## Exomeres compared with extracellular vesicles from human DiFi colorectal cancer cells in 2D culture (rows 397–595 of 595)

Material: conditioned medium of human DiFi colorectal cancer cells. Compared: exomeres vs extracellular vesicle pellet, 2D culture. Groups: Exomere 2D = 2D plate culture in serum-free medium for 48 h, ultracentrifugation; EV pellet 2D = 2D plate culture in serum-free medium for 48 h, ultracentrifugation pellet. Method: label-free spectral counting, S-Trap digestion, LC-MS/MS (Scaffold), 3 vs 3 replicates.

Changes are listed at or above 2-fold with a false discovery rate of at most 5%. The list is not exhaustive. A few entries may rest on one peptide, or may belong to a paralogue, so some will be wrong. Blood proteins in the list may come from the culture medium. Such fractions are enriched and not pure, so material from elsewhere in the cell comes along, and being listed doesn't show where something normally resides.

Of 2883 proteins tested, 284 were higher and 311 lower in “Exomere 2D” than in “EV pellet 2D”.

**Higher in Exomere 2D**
LAMB1: 4×, 3/3 agree; LRP6: 4×, 3/3 agree; SPTAN1: 4×, 3/3 agree; HNRNPC: 3.9×, 3/3 agree; TPP1: 3.9×, 3/3 agree; PSMA3: 3.9×, 3/3 agree; COPS4: 3.8×, 3/3 agree; COPS5: 3.8×, 3/3 agree; SEC24C: 3.8×, 3/3 agree; COCH: 3.8×, 3/3 agree; PFAS: 3.7×, 3/3 agree; PGD: 3.7×, 3/3 agree; IDE: 3.7×, 3/3 agree; MDK: 3.7×, 3/3 agree; DDB1: 3.6×, 3/3 agree; DSC2: 3.6×, 3/3 agree; SERPINB1: 3.6×, 3/3 agree; YBX1: 3.6×, 3/3 agree; P4HB: 3.6×, 3/3 agree; CTSA: 3.5×, 3/3 agree; NUCB1: 3.5×, 3/3 agree; PLOD3: 3.5×, 3/3 agree; CUL1: 3.5×, 3/3 agree; GMPR2: 3.4×, 3/3 agree; SF3B4: 3.4×, 3/3 agree; LNPEP: 3.4×, 3/3 agree; TPM4: 3.4×, 3/3 agree; LMNA: 3.4×, 3/3 agree.
TXNDC5: 3.4×, 3/3 agree; PDIA6: 3.4×, 3/3 agree; SPTBN1: 3.3×, 3/3 agree; PSMB4: 3.3×, 3/3 agree; CALR: 3.3×, 3/3 agree; RANGAP1: 3.3×, 3/3 agree; LAMA5: 3.3×, 3/3 agree; MDH2: 3.2×, 3/3 agree; SEC23B: 3.2×, 3/3 agree; PREP: 3.2×, 3/3 agree; VCP: 3.1×, 3/3 agree; XRN2: 3.1×, 3/3 agree; VPS26A: 3.1×, 3/3 agree; PSMB1: 3.1×, 3/3 agree; HSP90B1: 3.1×, 3/3 agree; PLS1: 3.1×, 3/3 agree; PSMA4: 3×, 3/3 agree; ARPC3: 3×, 3/3 agree; PSMB6: 3×, 3/3 agree; IPO5: 3×, 3/3 agree; SEMA3A: 3×, 3/3 agree; COPS6: 2.9×, 3/3 agree; HSPA5: 2.9×, 3/3 agree; QSOX1: 2.9×, 3/3 agree; PSMA2: 2.9×, 3/3 agree; GAA: 2.9×, 3/3 agree; PSMA6: 2.9×, 3/3 agree; ALDH1A1: 2.9×, 3/3 agree.
PSMB7: 2.9×, 3/3 agree; WARS1: 2.9×, 3/3 agree; THBS1: 2.8×, 3/3 agree; PSMB5: 2.8×, 3/3 agree; ILF2: 2.8×, 3/3 agree; PAICS: 2.8×, 3/3 agree; CUL4B: 2.8×, 3/3 agree; PSMA5: 2.8×, 3/3 agree; FUCA2: 2.7×, 3/3 agree; EFTUD2: 2.7×, 3/3 agree; FLNB: 2.7×, 3/3 agree; CTSC: 2.7×, 3/3 agree; CAND1: 2.6×, 3/3 agree; TLN1: 2.6×, 3/3 agree; CAPZB: 2.6×, 3/3 agree; GPS1: 2.6×, 3/3 agree; JAG1: 2.6×, 3/3 agree; SORD: 2.6×, 3/3 agree; PSMA7: 2.6×, 3/3 agree; AOC1: 2.5×, 3/3 agree; ERP44: 2.5×, 3/3 agree; LAMC1: 2.5×, 3/3 agree; HMGB1: 2.5×, 3/3 agree; DPP9: 2.5×, 3/3 agree; GLG1: 2.5×, 3/3 agree; NAP1L4: 2.5×, 3/3 agree; PSMB3: 2.5×, 3/3 agree; PSMB2: 2.5×, 3/3 agree.
FLNA: 2.4×, 3/3 agree; CTSD: 2.4×, 3/3 agree; COPS2: 2.3×, 3/3 agree; ARPC2: 2.3×, 3/3 agree; HSPA4: 2.3×, 3/3 agree; PSMA1: 2.3×, 3/3 agree; CAPZA1: 2.2×, 3/3 agree; H2AX: 2.2×, 3/3 agree; H2BC21: 2.2×, 3/3 agree; H2BC4: 2.2×, 3/3 agree; STIP1: 2.2×, 3/3 agree; ENO1: 2.2×, 3/3 agree; ADSL: 2.2×, 3/3 agree; LCP1: 2.2×, 3/3 agree; KRT8: 2.1×, 3/3 agree; DNPEP: 2.1×, 3/3 agree; GDI2: 2.1×, 3/3 agree; PCSK9: 2.1×, 3/3 agree; CORO1C: 2×, 3/3 agree; KPNB1: 2×, 3/3 agree; AP1B1: 2×, 3/3 agree.

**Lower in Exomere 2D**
GCN1: 4.2×, 3/3 agree; SYPL1: 4×, 3/3 agree; NUP98: 4×, 3/3 agree; SDCBP: 4×, 3/3 agree; NSF: 4×, 3/3 agree; DOCK7: 4×, 3/3 agree; PRPSAP1: 4×, 3/3 agree; RPL6: 3.9×, 3/3 agree; NUP205: 3.9×, 3/3 agree; CD44: 3.9×, 3/3 agree; WDFY1: 3.8×, 3/3 agree; RPL9: 3.8×, 3/3 agree; LARS1: 3.7×, 3/3 agree; ATP5F1A: 3.7×, 3/3 agree; RPS4X: 3.6×, 3/3 agree; HTATIP2: 3.5×, 3/3 agree.
CD9: 3.5×, 3/3 agree; ADAM10: 3.5×, 3/3 agree; UBA6: 3.5×, 3/3 agree; HNRNPUL1: 3.5×, 3/3 agree; ACOT11: 3.5×, 3/3 agree; RPS2: 3.4×, 3/3 agree; GMPPA: 3.3×, 3/3 agree; AKR7A2: 3.3×, 3/3 agree; MSH2: 3.3×, 3/3 agree; APRT: 3.3×, 3/3 agree; CAD: 3.2×, 3/3 agree; DDX3X: 3.2×, 3/3 agree; RAC1: 3.1×, 3/3 agree; DIS3: 3.1×, 3/3 agree; TRMT6: 2.8×, 3/3 agree; ABCF1: 2.8×, 3/3 agree.
RPS3A: 2.8×, 3/3 agree; CPNE1: 2.8×, 3/3 agree; DDX5: 2.8×, 3/3 agree; RAB1A: 2.7×, 3/3 agree; XPO7: 2.7×, 3/3 agree; ARHGEF1: 2.7×, 3/3 agree; PDCD6IP: 2.6×, 3/3 agree; TSKU: 2.6×, 3/3 agree; NANS: 2.6×, 3/3 agree; TSPAN6: 2.6×, 3/3 agree; GPX2: 2.6×, 3/3 agree; RHOA: 2.5×, 3/3 agree; MCM5: 2.5×, 3/3 agree; RPS11: 2.5×, 3/3 agree; PPP2CA: 2.5×, 3/3 agree; EPB41L2: 2.5×, 3/3 agree.
PAPSS2: 2.4×, 3/3 agree; DYNC1H1: 2.4×, 3/3 agree; COPA: 2.4×, 3/3 agree; POTEE: 2.3×, 3/3 agree; NQO1: 2.3×, 3/3 agree; ACTB: 2.2×, 3/3 agree; MCM4: 2.2×, 3/3 agree; TTLL12: 2.2×, 3/3 agree; RPS15A: 2.2×, 3/3 agree; CPSF1: 2.1×, 3/3 agree; ABCE1: 2.1×, 3/3 agree; EIF4A1: 2.1×, 3/3 agree; MCM3: 2.1×, 3/3 agree; PFKL: 2.1×, 3/3 agree.

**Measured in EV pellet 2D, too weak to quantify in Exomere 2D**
SLC26A6: 3/3 replicates; CHMP2A: 3/3 replicates; PLEK2: 3/3 replicates; SRI: 3/3 replicates; NAA16: 3/3 replicates; SCRIB: 3/3 replicates; MPZL1: 3/3 replicates; HEATR1: 3/3 replicates.
VPS36: 3/3 replicates; GRB7: 3/3 replicates; TM9SF4: 3/3 replicates; SLC38A5: 3/3 replicates; SCARB2: 3/3 replicates; TMPRSS4: 3/3 replicates; CXADR: 3/3 replicates; MITD1: 3/3 replicates.
SULT2B1: 3/3 replicates; RAB13: 3/3 replicates; CIB1: 3/3 replicates; RHOB: 3/3 replicates; EPS8L3: 3/3 replicates; CHMP5: 3/3 replicates; SLC7A5: 3/3 replicates; RPL36: 3/3 replicates.
TMED2: 3/3 replicates; PLSCR1: 3/3 replicates; SLC6A6: 3/3 replicates; ATP2B4: 3/3 replicates; EXOC4: 3/3 replicates; DNASE1L1: 3/3 replicates; RASA1: 3/3 replicates; FUT4: 3/3 replicates.